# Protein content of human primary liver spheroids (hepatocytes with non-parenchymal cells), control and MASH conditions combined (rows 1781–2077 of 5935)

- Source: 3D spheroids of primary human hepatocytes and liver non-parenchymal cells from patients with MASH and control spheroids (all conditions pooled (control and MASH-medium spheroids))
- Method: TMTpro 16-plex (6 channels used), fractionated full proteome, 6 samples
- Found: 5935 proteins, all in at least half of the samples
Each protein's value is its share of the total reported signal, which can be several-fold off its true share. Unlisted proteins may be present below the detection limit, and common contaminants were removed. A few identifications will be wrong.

| gene | accession | protein | share (ppm) |
| --- | --- | --- | --- |
| ANGPTL8 | Q6UXH0 | Angiopoietin-like protein 8 | 85 |
| PDLIM7 | Q9NR12 | PDZ and LIM domain protein 7 | 85 |
| PLOD1 | Q02809 | Procollagen-lysine,2-oxoglutarate 5-dioxygenase 1 | 85 |
| FKBP11 | Q9NYL4 | Peptidyl-prolyl cis-trans isomerase FKBP11 | 85 |
| TTN | Q8WZ42 | Titin | 85 |
| MAPK1 | P28482 | Mitogen-activated protein kinase 1 | 85 |
| LYPLA2 | O95372 | Acyl-protein thioesterase 2 | 85 |
| DDAH2 | O95865 | Putative hydrolase DDAH2 | 84 |
| IAH1 | Q2TAA2 | Isoamyl acetate-hydrolyzing esterase 1 homolog | 84 |
| FKBP2 | P26885 | Peptidyl-prolyl cis-trans isomerase FKBP2 | 84 |
| LUC7L3 | O95232 | Luc7-like protein 3 | 84 |
| FYCO1 | Q9BQS8 | FYVE and coiled-coil domain-containing protein 1 | 84 |
| CARM1 | Q86X55 | Histone-arginine methyltransferase CARM1 | 84 |
| CNN2 | Q99439 | Calponin-2 | 84 |
| YKT6 | O15498 | Synaptobrevin homolog YKT6 | 84 |
| PLBD2 | Q8NHP8 | Putative phospholipase B-like 2 | 84 |
| SERPINB6 | P35237 | Serpin B6 | 84 |
| OGFR | Q9NZT2 | Opioid growth factor receptor | 83 |
| VAV2 | P52735 | Guanine nucleotide exchange factor VAV2 | 83 |
| NUDT9 | Q9BW91 | ADP-ribose pyrophosphatase, mitochondrial | 83 |
| SMAP | O00193 | Small acidic protein | 83 |
| CDV3 | Q9UKY7 | Protein CDV3 homolog | 83 |
| TXNDC12 | O95881 | Thioredoxin domain-containing protein 12 | 83 |
| NDUFB6 | O95139 | NADH dehydrogenase [ubiquinone] 1 beta subcomplex subunit 6 | 83 |
| PLIN4 | Q96Q06 | Perilipin-4 | 83 |
| IKBIP | Q70UQ0 | Inhibitor of nuclear factor kappa-B kinase-interacting protein | 83 |
| ATP5MJ | P56378 | ATP synthase F(0) complex subunit j, mitochondrial | 83 |
| NDUFA5 | Q16718 | NADH dehydrogenase [ubiquinone] 1 alpha subcomplex subunit 5 | 83 |
| TIMM21 | Q9BVV7 | Mitochondrial import inner membrane translocase subunit Tim21 | 83 |
| PFKFB1 | P16118 | 6-phosphofructo-2-kinase/fructose-2,6-bisphosphatase 1 | 83 |
| ACBD3 | Q9H3P7 | Golgi resident protein GCP60 | 83 |
| TCEAL3/TCEAL6/TCEAL5 | Q969E4 | Transcription elongation factor A protein-like 3 | 83 |
| C8B | P07358 | Complement component C8 beta chain | 83 |
| SDF4 | Q9BRK5 | 45 kDa calcium-binding protein | 83 |
| COQ8A | Q8NI60 | Atypical kinase COQ8A, mitochondrial | 83 |
| HNRNPDL | O14979 | Heterogeneous nuclear ribonucleoprotein D-like | 82 |
| PPIL1 | Q9Y3C6 | Peptidyl-prolyl cis-trans isomerase-like 1 | 82 |
| TMCO1 | Q9UM00 | Calcium load-activated calcium channel | 82 |
| IGFBP1 | P08833 | Insulin-like growth factor-binding protein 1 | 82 |
| TCIRG1 | Q13488 | V-type proton ATPase 116 kDa subunit a 3 | 82 |
| SUPT5H | O00267 | Transcription elongation factor SPT5 | 82 |
| SDC4 | P31431 | Syndecan-4 | 82 |
| APPL1 | Q9UKG1 | DCC-interacting protein 13-alpha | 82 |
| MGP | P08493 | Matrix Gla protein | 82 |
| LEMD2 | Q8NC56 | LEM domain-containing protein 2 | 82 |
| LAMP2 | P13473 | Lysosome-associated membrane glycoprotein 2 | 82 |
| EMC1 | Q8N766 | ER membrane protein complex subunit 1 | 82 |
| CBR4 | Q8N4T8 | 3-oxoacyl-[acyl-carrier-protein] reductase | 82 |
| DPP9 | Q86TI2 | Dipeptidyl peptidase 9 | 82 |
| RUVBL1 | Q9Y265 | RuvB-like 1 | 82 |
| HBS1L | Q9Y450 | HBS1-like protein | 82 |
| PTRHD1 | Q6GMV3 | Putative peptidyl-tRNA hydrolase PTRHD1 | 81 |
| MTARC1 | Q5VT66 | Mitochondrial amidoxime-reducing component 1 | 81 |
| PTPN23 | Q9H3S7 | Tyrosine-protein phosphatase non-receptor type 23 | 81 |
| NFIC | P08651 | Nuclear factor 1 C-type | 81 |
| PIR | O00625 | Pirin | 81 |
| CUL3 | Q13618 | Cullin-3 | 81 |
| PSMB5 | P28074 | Proteasome subunit beta type-5 | 81 |
| TRIP11 | Q15643 | Thyroid receptor-interacting protein 11 | 81 |
| HLA-C | P10321 | HLA class I histocompatibility antigen, C alpha chain | 81 |
| CENPF | P49454 | Centromere protein F | 81 |
| GBF1 | Q92538 | Golgi-specific brefeldin A-resistance guanine nucleotide exchange factor 1 | 81 |
| SCYL1 | Q96KG9 | N-terminal kinase-like protein | 81 |
| MRPS9 | P82933 | Small ribosomal subunit protein uS9m | 81 |
| TRAM1 | Q15629 | Translocating chain-associated membrane protein 1 | 81 |
| MYO5B | Q9ULV0 | Unconventional myosin-Vb | 81 |
| SAP18 | O00422 | Histone deacetylase complex subunit SAP18 | 81 |
| NDUFAB1 | O14561 | Acyl carrier protein, mitochondrial | 81 |
| FUS | P35637 | RNA-binding protein FUS | 81 |
| F2 | P00734 | Prothrombin | 81 |
| SMS | P52788 | Spermine synthase | 81 |
| HPX | P02790 | Hemopexin | 81 |
| CPD | O75976 | Carboxypeptidase D | 81 |
| EEF1E1 | O43324 | Eukaryotic translation elongation factor 1 epsilon-1 | 80 |
| ABCC3 | O15438 | ATP-binding cassette sub-family C member 3 | 80 |
| TM9SF3 | Q9HD45 | Transmembrane 9 superfamily member 3 | 80 |
| ANGPTL4 | Q9BY76 | Angiopoietin-related protein 4 | 80 |
| CYP2J2 | P51589 | Cytochrome P450 2J2 | 80 |
| CUL2 | Q13617 | Cullin-2 | 80 |
| SF3A3 | Q12874 | Splicing factor 3A subunit 3 | 80 |
| GSTT1 | P30711 | Glutathione S-transferase theta-1 | 80 |
| ITSN1 | Q15811 | Intersectin-1 | 80 |
| SCFD1 | Q8WVM8 | Sec1 family domain-containing protein 1 | 80 |
| BAIAP2L1 | Q9UHR4 | BAR/IMD domain-containing adapter protein 2-like 1 | 80 |
| ITIH2 | P19823 | Inter-alpha-trypsin inhibitor heavy chain H2 | 80 |
| NAP1L4 | Q99733 | Nucleosome assembly protein 1-like 4 | 80 |
| SCD | O00767 | Stearoyl-CoA desaturase | 80 |
| COL4A2 | P08572 | Collagen alpha-2(IV) chain | 80 |
| RDH14 | Q9HBH5 | Retinol dehydrogenase 14 | 79 |
| EXOC1 | Q9NV70 | Exocyst complex component 1 | 79 |
| WASHC2C | Q9Y4E1 | WASH complex subunit 2C | 79 |
| ATP6V0D1 | P61421 | V-type proton ATPase subunit d 1 | 79 |
| IGFBP7 | Q16270 | Insulin-like growth factor-binding protein 7 | 79 |
| GCDH | Q92947 | Glutaryl-CoA dehydrogenase, mitochondrial | 79 |
| QDPR | P09417 | Dihydropteridine reductase | 79 |
| NDUFS3 | O75489 | NADH dehydrogenase [ubiquinone] iron-sulfur protein 3, mitochondrial | 79 |
| HDAC1 | Q13547 | Histone deacetylase 1 | 79 |
| GOLM1 | Q8NBJ4 | Golgi membrane protein 1 | 79 |
| MIF | P14174 | Macrophage migration inhibitory factor | 79 |
| RBBP4 | Q09028 | Histone-binding protein RBBP4 | 79 |
| ETHE1 | O95571 | Persulfide dioxygenase ETHE1, mitochondrial | 79 |
| PRRC1 | Q96M27 | Protein PRRC1 | 79 |
| BCAP29 | Q9UHQ4 | B-cell receptor-associated protein 29 | 79 |
| TCERG1 | O14776 | Transcription elongation regulator 1 | 78 |
| VAMP3 | Q15836 | Vesicle-associated membrane protein 3 | 78 |
| SDR39U1 | Q9NRG7 | Epimerase family protein SDR39U1 | 78 |
| SCARB1 | Q8WTV0 | Scavenger receptor class B member 1 | 78 |
| KNG1 | P01042 | Kininogen-1 | 78 |
| PFKP | Q01813 | ATP-dependent 6-phosphofructokinase, platelet type | 78 |
| WDR75 | Q8IWA0 | WD repeat-containing protein 75 | 78 |
| PCYT1A | P49585 | Choline-phosphate cytidylyltransferase A | 78 |
| MRPS35 | P82673 | Small ribosomal subunit protein mS35 | 78 |
| PSMD5 | Q16401 | 26S proteasome non-ATPase regulatory subunit 5 | 78 |
| EXOC3L4 | Q17RC7 | Exocyst complex component 3-like protein 4 | 78 |
| HOOK3 | Q86VS8 | Protein Hook homolog 3 | 78 |
| VPS52 | Q8N1B4 | Vacuolar protein sorting-associated protein 52 homolog | 78 |
| LAMA2 | P24043 | Laminin subunit alpha-2 | 78 |
| KLC1 | Q07866 | Kinesin light chain 1 | 77 |
| CARS2 | Q9HA77 | Probable cysteine--tRNA ligase, mitochondrial | 77 |
| ASPDH | A6ND91 | Aspartate dehydrogenase domain-containing protein | 77 |
| GRIPAP1 | Q4V328 | GRIP1-associated protein 1 | 77 |
| CD44 | P16070 | CD44 antigen | 77 |
| ALYREF | Q86V81 | THO complex subunit 4 | 77 |
| NDUFA4 | O00483 | Cytochrome c oxidase subunit NDUFA4 | 77 |
| TAPT1 | Q6NXT6 | Transmembrane anterior posterior transformation protein 1 homolog | 77 |
| STAT6 | P42226 | Signal transducer and activator of transcription 6 | 77 |
| SFXN2 | Q96NB2 | Sideroflexin-2 | 77 |
| TRIOBP | Q9H2D6 | TRIO and F-actin-binding protein | 77 |
| OSTF1 | Q92882 | Osteoclast-stimulating factor 1 | 77 |
| AGRN | O00468 | Agrin | 77 |
| RAB3GAP2 | Q9H2M9 | Rab3 GTPase-activating protein non-catalytic subunit | 77 |
| SPG7 | Q9UQ90 | Mitochondrial inner membrane m-AAA protease component paraplegin | 77 |
| IGFBP2 | P18065 | Insulin-like growth factor-binding protein 2 | 77 |
| SEC24A | O95486 | Protein transport protein Sec24A | 76 |
| ACOT8 | O14734 | Acyl-coenzyme A thioesterase 8 | 76 |
| RMDN1 | Q96DB5 | Regulator of microtubule dynamics protein 1 | 76 |
| TFB2M | Q9H5Q4 | Dimethyladenosine transferase 2, mitochondrial | 76 |
| UCHL3 | P15374 | Ubiquitin carboxyl-terminal hydrolase isozyme L3 | 76 |
| RUFY1 | Q96T51 | RUN and FYVE domain-containing protein 1 | 76 |
| DHRS3 | O75911 | Short-chain dehydrogenase/reductase 3 | 76 |
| COQ5 | Q5HYK3 | 2-methoxy-6-polyprenyl-1,4-benzoquinol methylase, mitochondrial | 76 |
| L2HGDH | Q9H9P8 | L-2-hydroxyglutarate dehydrogenase, mitochondrial | 76 |
| ALDH16A1 | Q8IZ83 | Aldehyde dehydrogenase family 16 member A1 | 76 |
| PLOD3 | O60568 | Multifunctional procollagen lysine hydroxylase and glycosyltransferase LH3 | 76 |
| POLR3B | Q9NW08 | DNA-directed RNA polymerase III subunit RPC2 | 76 |
| CYB5B | O43169 | Cytochrome b5 type B | 76 |
| MRPL46 | Q9H2W6 | Large ribosomal subunit protein mL46 | 76 |
| LMF2 | Q9BU23 | Lipase maturation factor 2 | 76 |
| NIT1 | Q86X76 | Deaminated glutathione amidase | 76 |
| EFHD2 | Q96C19 | EF-hand domain-containing protein D2 | 75 |
| RMDN3 | Q96TC7 | Regulator of microtubule dynamics protein 3 | 75 |
| CTPS1 | P17812 | CTP synthase 1 | 75 |
| AIFM2 | Q9BRQ8 | Ferroptosis suppressor protein 1 | 75 |
| CSNK2A1/CSNK2A3 | P68400 | Casein kinase II subunit alpha | 75 |
| FARSA | Q9Y285 | Phenylalanine--tRNA ligase alpha subunit | 75 |
| ACADL | P28330 | Long-chain specific acyl-CoA dehydrogenase, mitochondrial | 75 |
| HTATSF1 | O43719 | 17S U2 SnRNP complex component HTATSF1 | 75 |
| GOLPH3 | Q9H4A6 | Golgi phosphoprotein 3 | 75 |
| ODR4 | Q5SWX8 | Protein odr-4 homolog | 75 |
| PBDC1 | Q9BVG4 | Protein PBDC1 | 75 |
| GPX2 | P18283 | Glutathione peroxidase 2 | 75 |
| APOA2 | P02652 | Apolipoprotein A-II | 75 |
| G3BP2 | Q9UN86 | Ras GTPase-activating protein-binding protein 2 | 75 |
| PHKG2 | P15735 | Phosphorylase b kinase gamma catalytic chain, liver/testis isoform | 75 |
| ATP5MG | O75964 | ATP synthase F(0) complex subunit g, mitochondrial | 75 |
| GPD2 | P43304 | Glycerol-3-phosphate dehydrogenase, mitochondrial | 75 |
| DNAJB12 | Q9NXW2 | DnaJ homolog subfamily B member 12 | 74 |
| NDUFA8 | P51970 | NADH dehydrogenase [ubiquinone] 1 alpha subcomplex subunit 8 | 74 |
| ZZEF1 | O43149 | Zinc finger ZZ-type and EF-hand domain-containing protein 1 | 74 |
| CYP2A6/CYP2A7 | P11509 | Cytochrome P450 2A6 | 74 |
| PHPT1 | Q9NRX4 | 14 kDa phosphohistidine phosphatase | 74 |
| TAOK3 | Q9H2K8 | Serine/threonine-protein kinase TAO3 | 74 |
| PPFIBP1 | Q86W92 | Liprin-beta-1 | 74 |
| ARSL | P51690 | Arylsulfatase L | 74 |
| C8orf82 | Q6P1X6 | UPF0598 protein C8orf82 | 73 |
| RBKS | Q9H477 | Ribokinase | 73 |
| UROC1 | Q96N76 | Urocanate hydratase | 73 |
| ACSM1 | Q08AH1 | Acyl-coenzyme A synthetase ACSM1, mitochondrial | 73 |
| WDR87 | Q6ZQQ6 | WD repeat-containing protein 87 | 73 |
| DOCK7 | Q96N67 | Dedicator of cytokinesis protein 7 | 73 |
| PANK4 | Q9NVE7 | 4'-phosphopantetheine phosphatase | 73 |
| FN3KRP | Q9HA64 | Ketosamine-3-kinase | 73 |
| RRM2B | Q7LG56 | Ribonucleoside-diphosphate reductase subunit M2 B | 73 |
| PPP5C | P53041 | Serine/threonine-protein phosphatase 5 | 73 |
| GLYCTK | Q8IVS8 | Glycerate kinase | 73 |
| GAPVD1 | Q14C86 | GTPase-activating protein and VPS9 domain-containing protein 1 | 73 |
| COL12A1 | Q99715 | Collagen alpha-1(XII) chain | 73 |
| DNPH1 | O43598 | 5-hydroxymethyl-dUMP N-hydrolase | 73 |
| RAB21 | Q9UL25 | Ras-related protein Rab-21 | 73 |
| HSD17B7 | P56937 | 3-keto-steroid reductase/17-beta-hydroxysteroid dehydrogenase 7 | 73 |
| CPPED1 | Q9BRF8 | Serine/threonine-protein phosphatase CPPED1 | 73 |
| ALG2 | Q9H553 | Alpha-1,3/1,6-mannosyltransferase ALG2 | 73 |
| TOM1 | O60784 | Target of Myb1 membrane trafficking protein | 73 |
| DDRGK1 | Q96HY6 | DDRGK domain-containing protein 1 | 72 |
| NIBAN2 | Q96TA1 | Protein Niban 2 | 72 |
| CKAP5 | Q14008 | Cytoskeleton-associated protein 5 | 72 |
| SLC38A10 | Q9HBR0 | Solute carrier family 38 member 10 | 72 |
| ABCB10 | Q9NRK6 | ATP-binding cassette sub-family B member 10, mitochondrial | 72 |
| CRYAB | P02511 | Alpha-crystallin B chain | 72 |
| GUK1 | Q16774 | Guanylate kinase | 72 |
| MOV10 | Q9HCE1 | Helicase MOV-10 | 72 |
| RBM25 | P49756 | RNA-binding protein 25 | 72 |
| ATP6V1H | Q9UI12 | V-type proton ATPase subunit H | 72 |
| YARS2 | Q9Y2Z4 | Tyrosine--tRNA ligase, mitochondrial | 72 |
| SRD5A2 | P31213 | 3-oxo-5-alpha-steroid 4-dehydrogenase 2 | 72 |
| TMEM126A | Q9H061 | Transmembrane protein 126A | 72 |
| ENO3 | P13929 | Beta-enolase | 72 |
| NFKB2 | Q00653 | Nuclear factor NF-kappa-B p100 subunit | 72 |
| OXA1L | Q15070 | Mitochondrial inner membrane protein OXA1L | 71 |
| KMT2D | O14686 | Histone-lysine N-methyltransferase 2D | 71 |
| DNAJC8 | O75937 | DnaJ homolog subfamily C member 8 | 71 |
| CPQ | Q9Y646 | Carboxypeptidase Q | 71 |
| FAM162A | Q96A26 | Protein FAM162A | 71 |
| TNPO1 | Q92973 | Transportin-1 | 71 |
| AHCYL1 | O43865 | S-adenosylhomocysteine hydrolase-like protein 1 | 71 |
| COL5A1 | P20908 | Collagen alpha-1(V) chain | 71 |
| GOLM2 | Q6P4E1 | Protein GOLM2 | 71 |
| EXOC2 | Q96KP1 | Exocyst complex component 2 | 71 |
| CYP2B6 | P20813 | Cytochrome P450 2B6 | 71 |
| SLC27A4 | Q6P1M0 | Long-chain fatty acid transport protein 4 | 71 |
| IPO7 | O95373 | Importin-7 | 71 |
| PLEKHA7 | Q6IQ23 | Pleckstrin homology domain-containing family A member 7 | 71 |
| TRIM21 | P19474 | E3 ubiquitin-protein ligase TRIM21 | 71 |
| AHSG | P02765 | Alpha-2-HS-glycoprotein | 71 |
| GNAI3 | P08754 | Guanine nucleotide-binding protein G(i) subunit alpha-3 | 70 |
| HSPA4L | O95757 | Heat shock 70 kDa protein 4L | 70 |
| BTF3 | P20290 | Transcription factor BTF3 | 70 |
| MRPL1 | Q9BYD6 | Large ribosomal subunit protein uL1m | 70 |
| LPP | Q93052 | Lipoma-preferred partner | 70 |
| CYP4F3 | Q08477 | Cytochrome P450 4F3 | 70 |
| PPM1A | P35813 | Protein phosphatase 1A | 70 |
| CNN3 | Q15417 | Calponin-3 | 70 |
| DNAJC25 | Q9H1X3 | DnaJ homolog subfamily C member 25 | 70 |
| SLC35D1 | Q9NTN3 | Nucleotide sugar transporter SLC35D1 | 70 |
| NLRP6 | P59044 | NACHT, LRR and PYD domains-containing protein 6 | 70 |
| PDCD5 | O14737 | Programmed cell death protein 5 | 70 |
| PALS2 | Q9NZW5 | Protein PALS2 | 70 |
| DKC1 | O60832 | H/ACA ribonucleoprotein complex subunit DKC1 | 70 |
| OXSR1 | O95747 | Serine/threonine-protein kinase OSR1 | 69 |
| LYPLAL1 | Q5VWZ2 | Lysophospholipase-like protein 1 | 69 |
| UBXN1 | Q04323 | UBX domain-containing protein 1 | 69 |
| PDGFRB | P09619 | Platelet-derived growth factor receptor beta | 69 |
| COPS2 | P61201 | COP9 signalosome complex subunit 2 | 69 |
| PTGR2 | Q8N8N7 | Prostaglandin reductase 2 | 69 |
| RAB5B | P61020 | Ras-related protein Rab-5B | 69 |
| UBE2L3/UBE2L5 | P68036 | Ubiquitin-conjugating enzyme E2 L3 | 69 |
| DYNC1LI2 | O43237 | Cytoplasmic dynein 1 light intermediate chain 2 | 69 |
| BCL2L13 | Q9BXK5 | Bcl-2-like protein 13 | 69 |
| DNAH17 | Q9UFH2 | Dynein axonemal heavy chain 17 | 69 |
| GRB2 | P62993 | Growth factor receptor-bound protein 2 | 69 |
| NAGK | Q9UJ70 | N-acetyl-D-glucosamine kinase | 69 |
| MPDZ | O75970 | Multiple PDZ domain protein | 69 |
| RMND1 | Q9NWS8 | Required for meiotic nuclear division protein 1 homolog | 69 |
| GSDMD | P57764 | Gasdermin-D | 69 |
| ABHD10 | Q9NUJ1 | Palmitoyl-protein thioesterase ABHD10, mitochondrial | 69 |
| COPS3 | Q9UNS2 | COP9 signalosome complex subunit 3 | 69 |
| NDUFA12 | Q9UI09 | NADH dehydrogenase [ubiquinone] 1 alpha subcomplex subunit 12 | 69 |
| FHL3 | Q13643 | Four and a half LIM domains protein 3 | 68 |
| SART1 | O43290 | U4/U6.U5 tri-snRNP-associated protein 1 | 68 |
| STARD10 | Q9Y365 | START domain-containing protein 10 | 68 |
| SLC13A5 | Q86YT5 | Na(+)/citrate cotransporter | 68 |
| NFKB1 | P19838 | Nuclear factor NF-kappa-B p105 subunit | 68 |
| VPS36 | Q86VN1 | Vacuolar protein-sorting-associated protein 36 | 68 |
| LSM6 | P62312 | U6 snRNA-associated Sm-like protein LSm6 | 68 |
| PMVK | Q15126 | Phosphomevalonate kinase | 68 |
| CELF1 | Q92879 | CUGBP Elav-like family member 1 | 68 |
| RFTN1 | Q14699 | Raftlin | 68 |
| ITIH1 | P19827 | Inter-alpha-trypsin inhibitor heavy chain H1 | 68 |
| MTX2 | O75431 | Metaxin-2 | 68 |
| ABCB4 | P21439 | Phosphatidylcholine translocator ABCB4 | 68 |
| CCAR1 | Q8IX12 | Cell division cycle and apoptosis regulator protein 1 | 68 |
| ZC3H15 | Q8WU90 | Zinc finger CCCH domain-containing protein 15 | 68 |
| CLPTM1 | O96005 | Putative lipid scramblase CLPTM1 | 68 |
| MGLL | Q99685 | Monoglyceride lipase | 68 |
| CZIB | Q9NWV4 | CXXC motif containing zinc binding protein | 67 |
| DHRS7B | Q6IAN0 | Dehydrogenase/reductase SDR family member 7B | 67 |
| SIAE | Q9HAT2 | Sialate O-acetylesterase | 67 |
| MICOS10 | Q5TGZ0 | MICOS complex subunit MIC10 | 67 |
| FADS2 | O95864 | Acyl-CoA 6-desaturase | 67 |
| RBM4/RBM4B | Q9BWF3 | RNA-binding protein 4 | 67 |
| CSNK1A1/CSNK1A1L | P48729 | Casein kinase I isoform alpha | 67 |
| PALMD | Q9NP74 | Palmdelphin | 67 |
| ABCF3 | Q9NUQ8 | ATP-binding cassette sub-family F member 3 | 67 |
| AUP1 | Q9Y679 | Lipid droplet-regulating VLDL assembly factor AUP1 | 67 |
| ERLEC1 | Q96DZ1 | Endoplasmic reticulum lectin 1 | 67 |
| IKBKG | Q9Y6K9 | NF-kappa-B essential modulator | 67 |
| MOCOS | Q96EN8 | Molybdenum cofactor sulfurase | 67 |
| STXBP3 | O00186 | Syntaxin-binding protein 3 | 67 |
| TOP2B | Q02880 | DNA topoisomerase 2-beta | 67 |
| SFXN5 | Q8TD22 | Sideroflexin-5 | 67 |
| IGSF8 | Q969P0 | Immunoglobulin superfamily member 8 | 67 |
| RHOA/RHOC | P61586 | Transforming protein RhoA | 66 |
| CPNE1 | Q99829 | Copine-1 | 66 |
| COPZ1 | P61923 | Coatomer subunit zeta-1 | 66 |
| RP2 | O75695 | Protein XRP2 | 66 |
| LDLR | P01130 | Low-density lipoprotein receptor | 66 |
| RPL27A | P46776 | Large ribosomal subunit protein uL15 | 66 |